== Rat heart seven days after 25 Gy single-fraction irradiation versus unirradiated controls ==

Adult male Lewis rats received a single 25 Gy dose to the whole heart, mimicking stereotactic radioablation used against refractory ventricular tachycardia, while controls were not irradiated. Hearts were collected one week later and their proteomes compared using isobaric tandem mass tags.

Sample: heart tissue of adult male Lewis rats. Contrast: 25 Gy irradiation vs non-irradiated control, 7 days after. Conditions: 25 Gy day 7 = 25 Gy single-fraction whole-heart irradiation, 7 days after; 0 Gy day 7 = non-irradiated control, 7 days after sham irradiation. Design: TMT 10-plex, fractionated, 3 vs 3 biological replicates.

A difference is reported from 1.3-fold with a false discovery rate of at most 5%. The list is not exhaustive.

Of 6744 proteins compared, 2 were higher and 1 lower in “25 Gy day 7” than in “0 Gy day 7”.

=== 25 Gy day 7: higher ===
* Phlda3 – Pleckstrin homology-like domain family A member 3 — 2x
* Ephx1 – Epoxide hydrolase 1 — 1.7x

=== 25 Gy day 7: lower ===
* Bb – MHC class II antigen — 1.9x

Few proteins pass the strict significance test at this time point. Phlda3, a p53-responsive gene induced by DNA damage, and epoxide hydrolase 1 are raised. An MHC class II chain is lowered, which suggests fewer antigen-presenting immune cells in the irradiated heart.